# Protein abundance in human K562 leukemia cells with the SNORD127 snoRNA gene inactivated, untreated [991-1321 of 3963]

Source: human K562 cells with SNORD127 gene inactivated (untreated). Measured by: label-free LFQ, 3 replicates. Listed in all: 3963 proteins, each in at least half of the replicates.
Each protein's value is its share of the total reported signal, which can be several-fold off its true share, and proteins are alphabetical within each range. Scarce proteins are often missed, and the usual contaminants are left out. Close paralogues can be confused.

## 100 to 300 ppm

| gene name | protein |
| --- | --- |
| ACACA | Acetyl-CoA carboxylase 1 |
| ACO1 | Cytoplasmic aconitate hydratase |
| ACP1 | Low molecular weight phosphotyrosine protein phosphatase |
| ACY1 | Aminoacylase-1 |
| ADAR | Double-stranded RNA-specific adenosine deaminase |
| ADD1 | Alpha-adducin |
| AGPAT1 | 1-acyl-sn-glycerol-3-phosphate acyltransferase alpha |
| AGPS | Alkyldihydroxyacetonephosphate synthase, peroxisomal |
| AHCYL1/AHCYL2 | S-adenosylhomocysteine hydrolase-like protein 1 |
| AK1 | Adenylate kinase isoenzyme 1 |
| AKR1C1 | Aldo-keto reductase family 1 member C1 |
| AKR7A2 | Aflatoxin B1 aldehyde reductase member 2 |
| ALDH18A1 | Delta-1-pyrroline-5-carboxylate synthase |
| ALDH1B1 | Aldehyde dehydrogenase X, mitochondrial |
| ALDH9A1 | 4-trimethylaminobutyraldehyde dehydrogenase |
| ANK1 | Ankyrin-1 |
| ANXA5 | Annexin A5 |
| ANXA7 | Annexin A7 |
| AP1B1 | AP-1 complex subunit beta-1 |
| AP2M1 | AP-2 complex subunit mu |
| ARFGAP2 | ADP-ribosylation factor GTPase-activating protein 2 |
| ARHGEF2 | Rho guanine nucleotide exchange factor 2 |
| ARID3A | AT-rich interactive domain-containing protein 3A |
| ARPC2 | Actin-related protein 2/3 complex subunit 2 |
| ATAD3B | ATPase family AAA domain-containing protein 3B |
| ATP5F1EP2/ATP5F1E | ATP synthase subunit epsilon-like protein, mitochondrial |
| ATP6V0C | V-type proton ATPase 16 kDa proteolipid subunit c |
| ATP6V1B2 | V-type proton ATPase subunit B, brain isoform |
| ATXN2L | Ataxin-2-like protein |
| BAG2 | BAG family molecular chaperone regulator 2 |
| BAG6 | Large proline-rich protein BAG6 |
| BARGIN | Bargin |
| BLTP3A | Bridge-like lipid transfer protein family member 3A |
| BOP1 | Ribosome biogenesis protein BOP1 |
| BPNT1 | 3'(2'),5'-bisphosphate nucleotidase 1 |
| BZW1 | eIF5-mimic protein 2 |
| CAPZA2 | F-actin-capping protein subunit alpha-2 |
| CARHSP1 | Calcium-regulated heat-stable protein 1 |
| CBX5 | Chromobox protein homolog 5 |
| CCAR1 | Cell division cycle and apoptosis regulator protein 1 |
| CCDC47 | PAT complex subunit CCDC47 |
| CD2AP | CD2-associated protein |
| CDC34 | Ubiquitin-conjugating enzyme E2 R1 |
| CDK11B/CDK11A | Cyclin-dependent kinase 11B |
| CHCHD3 | MICOS complex subunit MIC19 |
| CHD4 | Chromodomain-helicase-DNA-binding protein 4 |
| CHERP | Calcium homeostasis endoplasmic reticulum protein |
| CKAP5 | Cytoskeleton-associated protein 5 |
| CLINT1 | Clathrin interactor 1 |
| CLUH | Clustered mitochondria protein homolog |
| COLGALT1 | Procollagen galactosyltransferase 1 |
| COPG1 | Coatomer subunit gamma-1 |
| COPG2 | Coatomer subunit gamma-2 |
| COPS6 | COP9 signalosome complex subunit 6 |
| COPZ1 | Coatomer subunit zeta-1 |
| CORO1B | Coronin-1B |
| COTL1 | Coactosin-like protein |
| CPNE1 | Copine-1 |
| CPNE3 | Copine-3 |
| CPSF3 | Cleavage and polyadenylation specificity factor subunit 3 |
| CUL9 | Cullin-9 |
| CYRIB | CYFIP-related Rac1 interactor B |
| DARS2 | Aspartate--tRNA ligase, mitochondrial |
| DBNL | Drebrin-like protein |
| DDI2 | Protein DDI1 homolog 2 |
| DDX19A | ATP-dependent RNA helicase DDX19A |
| DDX23 | Probable ATP-dependent RNA helicase DDX23 |
| DHX30 | ATP-dependent RNA helicase DHX30 |
| DNAJB1 | DnaJ homolog subfamily B member 1 |
| DNAJC8 | DnaJ homolog subfamily C member 8 |
| DNAJC9 | DnaJ homolog subfamily C member 9 |
| DNM2 | Dynamin-2 |
| DPM1 | Dolichol-phosphate mannosyltransferase subunit 1 |
| DYNC1I2 | Cytoplasmic dynein 1 intermediate chain 2 |
| DYNC1LI1 | Cytoplasmic dynein 1 light intermediate chain 1 |
| ECH1 | Delta(3,5)-Delta(2,4)-dienoyl-CoA isomerase, mitochondrial |
| ECI1 | Enoyl-CoA delta isomerase 1, mitochondrial |
| ECI2 | Enoyl-CoA delta isomerase 2 |
| ECPAS | Proteasome adapter and scaffold protein ECM29 |
| EDF1 | Endothelial differentiation-related factor 1 |
| EEF1E1 | Eukaryotic translation elongation factor 1 epsilon-1 |
| EHD1 | EH domain-containing protein 1 |
| EIF2B1 | Translation initiation factor eIF2B subunit alpha |
| EIF3E | Eukaryotic translation initiation factor 3 subunit E |
| EIF3L | Eukaryotic translation initiation factor 3 subunit L |
| EIF3M | Eukaryotic translation initiation factor 3 subunit M |
| ELP1 | Elongator complex protein 1 |
| EMG1 | Ribosomal RNA small subunit methyltransferase NEP1 |
| ENO2 | Gamma-enolase |
| ERLIN2 | Erlin-2 |
| EXOSC4 | Exosome complex component RRP41 |
| EXOSC8 | Exosome complex component RRP43 |
| FADS1 | Acyl-CoA (8-3)-desaturase |
| FDXR | NADPH:adrenodoxin oxidoreductase, mitochondrial |
| FHL3 | Four and a half LIM domains protein 3 |
| FIP1L1 | Pre-mRNA 3'-end-processing factor FIP1 |
| FKBP8 | Peptidyl-prolyl cis-trans isomerase FKBP8 |
| FLNB | Filamin-B |
| FRG1 | Protein FRG1 |
| FTH1 | Ferritin heavy chain |
| FXR2 | RNA-binding protein FXR2 |
| GALE | UDP-glucose 4-epimerase |
| GALM | Galactose mutarotase |
| GAPVD1 | GTPase-activating protein and VPS9 domain-containing protein 1 |
| GCLM | Glutamate--cysteine ligase regulatory subunit |
| GCSH | Glycine cleavage system H protein, mitochondrial |
| GEMIN5 | Gem-associated protein 5 |
| GFUS | GDP-L-fucose synthase |
| GHITM | Growth hormone-inducible transmembrane protein |
| GLB1 | Beta-galactosidase |
| GRB2 | Growth factor receptor-bound protein 2 |
| GRWD1 | Glutamate-rich WD repeat-containing protein 1 |
| GSN | Gelsolin |
| GSS | Glutathione synthetase |
| GTF2F1 | General transcription factor IIF subunit 1 |
| GTF3C4 | General transcription factor 3C polypeptide 4 |
| HBS1L | HBS1-like protein |
| HDAC2 | Histone deacetylase 2 |
| HEATR1 | HEAT repeat-containing protein 1 |
| HIC2 | Hypermethylated in cancer 2 protein |
| HK1 | Hexokinase-1 |
| HMGCS1 | Hydroxymethylglutaryl-CoA synthase, cytoplasmic |
| HNRNPLL | Heterogeneous nuclear ribonucleoprotein L-like |
| HNRNPUL1 | Heterogeneous nuclear ribonucleoprotein U-like protein 1 |
| HSPA14 | Heat shock 70 kDa protein 14 |
| HSPA4L | Heat shock 70 kDa protein 4L |
| HUWE1 | E3 ubiquitin-protein ligase HUWE1 |
| IARS2 | Isoleucine--tRNA ligase, mitochondrial |
| IDH1 | Isocitrate dehydrogenase [NADP] cytoplasmic |
| IFT25 | Intraflagellar transport protein 25 homolog |
| IMPA1 | Inositol monophosphatase 1 |
| IMPDH1 | Inosine-5'-monophosphate dehydrogenase 1 |
| IPO11 | Importin-11 |
| IPO4 | Importin-4 |
| IPO9 | Importin-9 |
| JPT1 | Jupiter microtubule associated homolog 1 |
| KIF4A | Chromosome-associated kinesin KIF4A |
| KPNA4 | Importin subunit alpha-3 |
| LAMP2 | Lysosome-associated membrane glycoprotein 2 |
| LMNB2 | Lamin-B2 |
| LRBA | Lipopolysaccharide-responsive and beige-like anchor protein |
| LSM8 | U6 snRNA-associated Sm-like protein LSm8 |
| LTV1 | Protein LTV1 homolog |
| LYPLAL1 | Lysophospholipase-like protein 1 |
| M6PR | Cation-dependent mannose-6-phosphate receptor |
| MAD2L1 | Mitotic spindle assembly checkpoint protein MAD2A |
| MAGEB2 | Melanoma-associated antigen B2 |
| MAGEC1 | Melanoma-associated antigen C1 |
| MAK16 | Protein MAK16 homolog |
| MAP2K2 | Dual specificity mitogen-activated protein kinase kinase 2 |
| MARCKSL1 | MARCKS-related protein |
| MICU2 | Calcium uptake protein 2, mitochondrial |
| MKI67 | Proliferation marker protein Ki-67 |
| MOB1A | MOB kinase activator 1A |
| MOGS | Mannosyl-oligosaccharide glucosidase |
| MSH6 | DNA mismatch repair protein Msh6 |
| MTDH | Protein LYRIC |
| MVD | Diphosphomevalonate decarboxylase |
| MYBBP1A | Myb-binding protein 1A |
| MYL12A/MYL12B/MYL9 | Myosin regulatory light chain 12A |
| MYL6 | Myosin light polypeptide 6 |
| NCAPH | Condensin complex subunit 2 |
| NDUFS2 | NADH dehydrogenase [ubiquinone] iron-sulfur protein 2, mitochondrial |
| NEDD8 | Ubiquitin-like protein NEDD8 |
| NGDN | Neuroguidin |
| NHERF1 | Na(+)/H(+) exchange regulatory cofactor NHE-RF1 |
| NIFK | MKI67 FHA domain-interacting nucleolar phosphoprotein |
| NIP7 | 60S ribosome subunit biogenesis protein NIP7 homolog |
| NMD3 | 60S ribosomal export protein NMD3 |
| NNT | NAD(P) transhydrogenase, mitochondrial |
| NOB1 | RNA-binding protein NOB1 |
| NOC2L | Nucleolar complex protein 2 homolog |
| NOL11 | Nucleolar protein 11 |
| NOMO3/NOMO2 | BOS complex subunit NOMO3 |
| NQO1 | NAD(P)H dehydrogenase [quinone] 1 |
| NQO2 | Ribosyldihydronicotinamide dehydrogenase [quinone] |
| NUDCD1 | NudC domain-containing protein 1 |
| NUDCD2 | NudC domain-containing protein 2 |
| NUDT21 | Cleavage and polyadenylation specificity factor subunit 5 |
| NUFIP2 | FMR1-interacting protein NUFIP2 |
| NUP107 | Nuclear pore complex protein Nup107 |
| NUP155 | Nuclear pore complex protein Nup155 |
| NUP35 | Nucleoporin NUP35 |
| NUTF2 | Nuclear transport factor 2 |
| OCIAD1 | OCIA domain-containing protein 1 |
| OXCT1 | Succinyl-CoA:3-ketoacid coenzyme A transferase 1, mitochondrial |
| OXSR1 | Serine/threonine-protein kinase OSR1 |
| P4HA1 | Prolyl 4-hydroxylase subunit alpha-1 |
| PAFAH1B1 | Platelet-activating factor acetylhydrolase IB subunit beta |
| PAK1IP1 | p21-activated protein kinase-interacting protein 1 |
| PBK | Lymphokine-activated killer T-cell-originated protein kinase |
| PCK2 | Phosphoenolpyruvate carboxykinase [GTP], mitochondrial |
| PDHA1 | Pyruvate dehydrogenase E1 component subunit alpha, somatic form, mitochondrial |
| PDXK | Pyridoxal kinase |
| PELO | Protein pelota homolog |
| PGAM5 | Serine/threonine-protein phosphatase PGAM5, mitochondrial |
| PGM2 | Phosphopentomutase |
| PGM3 | Phosphoacetylglucosamine mutase |
| PGRMC2 | Membrane-associated progesterone receptor component 2 |
| PHF6 | PHD finger protein 6 |
| PI4K2A | Phosphatidylinositol 4-kinase type 2-alpha |
| PIN1 | Peptidyl-prolyl cis-trans isomerase NIMA-interacting 1 |
| PITHD1 | PITH domain-containing protein 1 |
| PLRG1 | Pleiotropic regulator 1 |
| PMPCB | Mitochondrial-processing peptidase subunit beta |
| PNO1 | RNA-binding protein PNO1 |
| PNPT1 | Polyribonucleotide nucleotidyltransferase 1, mitochondrial |
| POLDIP2 | Polymerase delta-interacting protein 2 |
| POLR1C | DNA-directed RNA polymerases I and III subunit RPAC1 |
| PPA2 | Inorganic pyrophosphatase 2, mitochondrial |
| PPME1 | Protein phosphatase methylesterase 1 |
| PPOX | Protoporphyrinogen oxidase |
| PPP6C | Serine/threonine-protein phosphatase 6 catalytic subunit |
| PPT1 | Palmitoyl-protein thioesterase 1 |
| PREP | Prolyl endopeptidase |
| PRKCB | Protein kinase C beta type |
| PRP4K | Serine/threonine-protein kinase PRP4 homolog |
| PRPF4 | U4/U6 small nuclear ribonucleoprotein Prp4 |
| PRPS2 | Ribose-phosphate pyrophosphokinase 2 |
| PRRC2A | Protein PRRC2A |
| PSMD6 | 26S proteasome non-ATPase regulatory subunit 6 |
| PSMD8 | 26S proteasome non-ATPase regulatory subunit 8 |
| PSME3 | Proteasome activator complex subunit 3 |
| PTBP3 | Polypyrimidine tract-binding protein 3 |
| PTCD1 | Pentatricopeptide repeat-containing protein 1, mitochondrial |
| PTMA | Prothymosin alpha |
| PUS7 | Pseudouridylate synthase 7 homolog |
| PWP1 | Periodic tryptophan protein 1 homolog |
| PWP2 | Periodic tryptophan protein 2 homolog |
| RANBP2 | E3 SUMO-protein ligase RanBP2 |
| RANBP3 | Ran-binding protein 3 |
| RANGAP1 | Ran GTPase-activating protein 1 |
| RAVER1 | Ribonucleoprotein PTB-binding 1 |
| RBM12 | RNA-binding protein 12 |
| RBM15 | RNA-binding protein 15 |
| RBM17 | Splicing factor 45 |
| RBM28 | RNA-binding protein 28 |
| RBM4 | RNA-binding protein 4 |
| RER1 | Protein RER1 |
| RFC2 | Replication factor C subunit 2 |
| RFC4 | Replication factor C subunit 4 |
| RHEB | GTP-binding protein Rheb |
| RHOT2 | Mitochondrial Rho GTPase 2 |
| RNF2 | E3 ubiquitin-protein ligase RING2 |
| RRP12 | RRP12-like protein |
| RRP15 | RRP15-like protein |
| RRP1B | Ribosomal RNA processing protein 1 homolog B |
| RTN1 | Reticulon-1 |
| SACM1L | Phosphatidylinositol-3-phosphatase SAC1 |
| SARS2 | Serine--tRNA ligase, mitochondrial |
| SART1 | U4/U6.U5 tri-snRNP-associated protein 1 |
| SCAMP2 | Secretory carrier-associated membrane protein 2 |
| SCAMP3 | Secretory carrier-associated membrane protein 3 |
| SCCPDH | Saccharopine dehydrogenase-like oxidoreductase |
| SEH1L | Nucleoporin SEH1 |
| SF3B4 | Splicing factor 3B subunit 4 |
| SLC25A21 | Mitochondrial 2-oxodicarboxylate carrier |
| SLC2A1 | Solute carrier family 2, facilitated glucose transporter member 1 |
| SLC33A1 | Acetyl-coenzyme A transporter 1 |
| SLC38A2 | Sodium-coupled neutral amino acid symporter 2 |
| SLC7A5 | Large neutral amino acids transporter small subunit 1 |
| SMAD4 | Mothers against decapentaplegic homolog 4 |
| SMARCA4 | SWI/SNF-related matrix-associated actin-dependent regulator of chromatin subfamily A member 4 |
| SMARCB1 | SWI/SNF-related matrix-associated actin-dependent regulator of chromatin subfamily B member 1 |
| SMARCC1 | SWI/SNF complex subunit SMARCC1 |
| SMARCC2 | SWI/SNF complex subunit SMARCC2 |
| SMC2 | Structural maintenance of chromosomes protein 2 |
| SMC4 | Structural maintenance of chromosomes protein 4 |
| SMU1 | WD40 repeat-containing protein SMU1 |
| SNAP23 | Synaptosomal-associated protein 23 |
| SNRPA | U1 small nuclear ribonucleoprotein A |
| SNRPA1 | U2 small nuclear ribonucleoprotein A' |
| SNRPF | Small nuclear ribonucleoprotein F |
| SNRPG | Small nuclear ribonucleoprotein G |
| SNX2 | Sorting nexin-2 |
| SOD2 | Superoxide dismutase [Mn], mitochondrial |
| SON | Protein SON |
| SPCS2 | Signal peptidase complex subunit 2 |
| SSR3 | Translocon-associated protein subunit gamma |
| STAT3 | Signal transducer and activator of transcription 3 |
| STAT5B | Signal transducer and activator of transcription 5B |
| STAU1 | Double-stranded RNA-binding protein Staufen homolog 1 |
| STK24 | Serine/threonine-protein kinase 24 |
| STK26 | Serine/threonine-protein kinase 26 |
| STOM | Stomatin |
| STOML2 | Stomatin-like protein 2, mitochondrial |
| SUCLG1 | Succinate--CoA ligase [ADP/GDP-forming] subunit alpha, mitochondrial |
| SUPT5H | Transcription elongation factor SPT5 |
| SURF4 | Surfeit locus protein 4 |
| SYNGR2 | Synaptogyrin-2 |
| SYPL1 | Synaptophysin like 1 |
| TBL2 | Transducin beta-like protein 2 |
| TBL3 | Transducin beta-like protein 3 |
| TBRG4 | FAST kinase domain-containing protein 4 |
| TCERG1 | Transcription elongation regulator 1 |
| THEMIS2 | Protein THEMIS2 |
| THOC6 | THO complex subunit 6 |
| TIAL1 | Nucleolysin TIAR |
| TMED7 | Transmembrane emp24 domain-containing protein 7 |
| TMEM33 | Transmembrane protein 33 |
| TNPO3 | Transportin-3 |
| TOP2B | DNA topoisomerase 2-beta |
| TRIM25 | E3 ubiquitin/ISG15 ligase TRIM25 |
| TRIP6 | Thyroid receptor-interacting protein 6 |
| TUBB4A | Tubulin beta-4A chain |
| TUBG1/TUBG2 | Tubulin gamma-1 chain |
| TUT1 | Speckle targeted PIP5K1A-regulated poly(A) polymerase |
| TYMS | Thymidylate synthase |
| UBAC1 | Ubiquitin-associated domain-containing protein 1 |
| UBE2I | SUMO-conjugating enzyme UBC9 |
| UBE2O | (E3-independent) E2 ubiquitin-conjugating enzyme |
| UBTF | Nucleolar transcription factor 1 |
| UBXN1 | UBX domain-containing protein 1 |
| UFD1 | Ubiquitin recognition factor in ER-associated degradation protein 1 |
| UGP2 | UTP--glucose-1-phosphate uridylyltransferase |
| UMPS | Uridine 5'-monophosphate synthase |
| USO1 | General vesicular transport factor p115 |
| USP15 | Ubiquitin carboxyl-terminal hydrolase 15 |
| USP47 | Ubiquitin carboxyl-terminal hydrolase 47 |
| VPS26A | Vacuolar protein sorting-associated protein 26A |
| VPS29 | Vacuolar protein sorting-associated protein 29 |
| WBP11 | WW domain-binding protein 11 |
| WDR3 | WD repeat-containing protein 3 |
| WDR36 | WD repeat-containing protein 36 |
| WDR43 | WD repeat-containing protein 43 |
| WDR5 | WD repeat-containing protein 5 |
| XPO7 | Exportin-7 |
| XPOT | Exportin-T |
| YBX3 | Y-box-binding protein 3 |
| YWHAH | 14-3-3 protein eta |
| ZRANB2 | Zinc finger Ran-binding domain-containing protein 2 |